**SCUBE3 (Signal peptide, CUB and EGF-like domain-containing protein 3) in Homo sapiens [Q8IX30]**

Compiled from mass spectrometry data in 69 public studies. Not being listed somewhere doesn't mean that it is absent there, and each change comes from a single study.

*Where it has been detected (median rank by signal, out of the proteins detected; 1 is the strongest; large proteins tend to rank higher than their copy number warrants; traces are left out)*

- lens capsule: rank 74 of 680 (2 studies, 62 to 86)
- 3D bone model: rank 330 of 3300 (1 study)
- inner annulus fibrosus: rank 330 of 970 (1 study)
- NP/inner annulus fibrosus: rank 340 of 990 (1 study)
- osteoblasts: rank 980 of 7100 (1 study)
- nucleus pulposus: rank 390 of 830 (1 study)
- iPSC-derived cardiac cells: rank 1400 of 6800 (1 study)
- thoracic aorta: rank 1400 of 6800 (1 study)
- outer annulus fibrosus: rank 710 of 1500 (1 study)
- lentoid bodies: rank 1700 of 8700 (1 study)
- iPSC-derived cardioids: rank 1300 of 4600 (1 study)
- myospheres: rank 1100 of 2500 (1 study)
- cultured adipocytes: rank 1800 of 6000 (1 study)
- HFFF2 cells: rank 2000 of 6700 (1 study)
- myotubes: rank 1300 of 2500 (1 study)
- iPSC-derived cardiomyocytes: rank 2400 of 7100 (2 studies, 1900 to 2900)
- femoral artery: rank 1700 of 3600 (1 study)
- anterior lens capsule: rank 2200 of 5500 (1 study)
- craniopharyngioma: rank 1800 of 3600 (1 study)
- adipose-derived stem cells: rank 1800 of 3100 (1 study)
- midbrain organoids: rank 2600 of 6300 (1 study)
- fibroblasts (Homo sapiens with Murine respirovirus): rank 2800 of 7300 (1 study)
- fibroblasts: rank 2900 of 7300 (1 study)
- skin fibroblasts: rank 2200 of 4100 (3 studies, 1900 to 4000)
- cardiac fibroblasts: rank 2200 of 3900 (1 study)
- BT40 cells: rank 2500 of 4600 (1 study)
- cardiac organoids: rank 2800 of 5200 (2 studies, 2200 to 3400)
- carotid atherosclerotic plaque: rank 2600 of 4400 (1 study)
- kidney organoids: rank 2300 of 3500 (1 study)
- dermal fibroblasts: rank 3500 of 6700 (2 studies, 2300 to 4800)
- soleus muscle: rank 3400 of 5800 (1 study)
- bone marrow mesenchymal stem cells: rank 3800 of 7100 (1 study)
- osteosarcoma cells: rank 3900 of 7100 (1 study)
- DKFZ-BT40 cells: rank 3500 of 5600 (1 study)
- mesangial cells: rank 4200 of 6800 (1 study)
- cerebral organoids: rank 4500 of 7800 (1 study)
- Merkel cell carcinoma xenograft tumor (Homo sapiens with Mus musculus): rank 5400 of 11000 (1 study)
- BJ-5ta cells: rank 4400 of 6400 (1 study)
- kidney tubular epithelial cells: rank 5300 of 9200 (1 study)
- HFFF2 cells (Homo sapiens with Human betaherpesvirus 5): rank 4700 of 6800 (1 study)
- 1321N1 cells: rank 6100 of 11000 (1 study)
- pancreatic tumor: rank 5700 of 8200 (2 studies, 5300 to 6100)
- embryoid bodies: rank 6100 of 8900 (1 study)

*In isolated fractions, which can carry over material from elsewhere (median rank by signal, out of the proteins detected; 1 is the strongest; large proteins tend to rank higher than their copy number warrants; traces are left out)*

- LN-308 cells, culture medium: rank 53 of 1100 (1 study)
- ASC52telo cells, extracellular vesicles: rank 140 of 3700 (1 study)
- pancreatic stellate cells, culture medium: rank 180 of 2100 (1 study)
- iPSC-derived cardiac fibroblast matrix, decellularized extracellular matrix: rank 410 of 5700 (1 study)
- cancer-associated fibroblasts, culture medium: rank 400 of 4100 (1 study)
- adipocytes, culture medium: rank 290 of 1600 (1 study)
- bone marrow mesenchymal stromal cells, culture medium: rank 360 of 1900 (1 study)
- aorta, heparin cation exchange peak: rank 400 of 1900 (1 study)
- iPSC-derived astrocytes, extracellular vesicles: rank 710 of 3600 (1 study)
- stem cells from human exfoliated deciduous teeth, culture medium: rank 550 of 2100 (1 study)
- fibroblasts, organelles (Homo sapiens with Murine respirovirus): rank 1200 of 6700 (1 study)
- fibroblasts, organelles: rank 1400 of 6700 (1 study)

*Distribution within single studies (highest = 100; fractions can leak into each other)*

- cancer-associated fibroblasts culture medium 100, colorectal cancer cell lines culture medium 27, lung cancer cell lines culture medium 24, pancreatic cancer cell lines culture medium 21
- fractions of aorta: heparin cation exchange peak 100, whole extract 25, anion exchange late peak 9

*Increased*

- human ASC/TERT1 adipose-derived mesenchymal stem cells carrying an empty vector; osteogenic induction for 14 days vs growth medium (day 0), mock control cells: 250-fold (n=3)
- extracellular vesicles from conditioned medium of human bone marrow mesenchymal stromal cells vs extracellular vesicles prepared from unconditioned platelet lysate-supplemented culture medium; active MSC-EV preparations vs platelet lysate EV control: 8.7-fold (n=3)
- embryoid bodies differentiated from human H9 embryonic stem cells vs human H9 embryonic stem cells; embryoid body differentiation vs undifferentiated stem cells: 2.2-fold (n=3)
- embryoid bodies differentiated from human HS980 embryonic stem cells vs human HS980 embryonic stem cells; embryoid body differentiation vs undifferentiated stem cells: 1.9-fold (n=3)
- conditioned medium of patient-derived human glioblastoma cell lines MGG4, MGG6 and MGG8; differentiated glioma cells vs glioma stem-like cells: quantified only in differentiated cells (n=3)
- human hiPSC-derived Ngn2-induced neurons vs human hiPSCs; Ngn2-induced neurons (18 days) vs hiPSCs: 24-fold (n=2)
- human iPSC-derived cells carrying doxycycline-inducible NGN2, cultured feeder-free; day 7 of neuronal induction vs undifferentiated iPSCs: 5.5-fold (n=3)
- human iPSC-derived cells carrying doxycycline-inducible NGN2, cultured feeder-free; day 14 of neuronal induction vs undifferentiated iPSCs: 14-fold (n=3)
- human iPSC-derived cardiomyocytes; day 60 vs day 5 of maturation, cTnC D65A mutant: quantified only in D65A day 60 flat (n=3)
- human WI-38 fibroblast cells; aging vs control: 6.6-fold

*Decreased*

- extracellular vesicles isolated from human amniotic fluid; term vs second trimester gestation: quantified only in Second trimester (n=6)
- proliferative early-passage human IMR90 lung fibroblasts; DMAG-17 (3 days) vs untreated: 2-fold (n=3)
- proliferative early-passage human IMR90 lung fibroblasts; serum starvation (0.01% FBS, 1 day) vs complete medium: 2.8-fold (n=3)
- human IMR90 lung fibroblasts; replicative senescence vs proliferative, both treated with 8 uM Bortezomib for 4 h: quantified only in Prolif. + Bortezomib (n=4)
- human induced pluripotent stem cells 201B7 vs human dermal fibroblasts HDF1388 in culture; iPSC 201B7 vs parental dermal fibroblasts: quantified only in Fibroblasts (n=3)
- human JMSU1 bladder cancer cells; erdafitinib-resistant vs parental: 1.9-fold (n=3)
- iPSC-derived kidney organoids at day 20 of differentiation; hypoxia (1% O2, 48 h) vs normoxia at day 20: 1.8-fold (n=4)
- early-stage non-small cell lung cancer tumours; large cell carcinoma vs adenocarcinoma: 1.5-fold (n=22)
- human mesenchymal stem cells during induced adipogenic differentiation; day 2 vs day 0 of adipogenic induction, no inhibitor: 1.9-fold (n=3)
- primary human myotubes differentiated in culture from skeletal muscle myoblasts in serum-free medium; day 10 vs day 1 of differentiation, without IGF1: 7-fold (n=4)
- primary human myotubes differentiated in culture from skeletal muscle myoblasts in serum-free medium; day 10 vs day 1 of differentiation, with IGF1: quantified only in +IGF1 day 1 (n=4)
- human PANC-1 pancreatic carcinoma cells; vvDD-IL15 vaccinia virus infection vs mock: 1.5-fold (n=4)
- human PANC-1 pancreatic carcinoma cells; vvDD-IL2 vaccinia virus infection vs mock: 1.4-fold (n=4)
- human PANC-1 pancreatic cancer cells; RMC-7977 (24 h) vs DMSO: 2.3-fold (n=3)
- human PANC-1 pancreatic cancer cells; RMC-7977 (168 h) vs DMSO: 2-fold (n=3)
- conditioned medium of human pancreatic stellate cells; SHP099 vs DMSO: 1.8-fold (n=3)
- conditioned medium of human pancreatic stellate cells; crenolanib vs PDGFB: 1.7-fold (n=3)
- human induced pluripotent stem cell-derived retinal pigment epithelium monolayers; 12 h after enzymatic dissociation vs undissociated monolayer: 4.8-fold (n=3)
- human induced pluripotent stem cell-derived retinal pigment epithelium monolayers; 48 h after enzymatic dissociation vs undissociated monolayer: 3.8-fold (n=3)
- in vitro differentiated human SGBS adipocytes; 10 µM TBBPA vs DMSO (8 days): 1.9-fold (n=4)

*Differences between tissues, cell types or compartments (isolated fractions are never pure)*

- guanidine-HCl extracts of thoracic aortic aneurysm tissue from patients; anion exchange late peak vs protein extract: 2.6-fold lower (n=4)
- guanidine-HCl extracts of thoracic aortic aneurysm tissue from patients; heparin cation exchange peak vs protein extract: 3.2-fold higher (n=4)
- Homo sapiens culture medium; CAF secretome vs colorectal cancer cell secretome: 3.5-fold higher (n=9)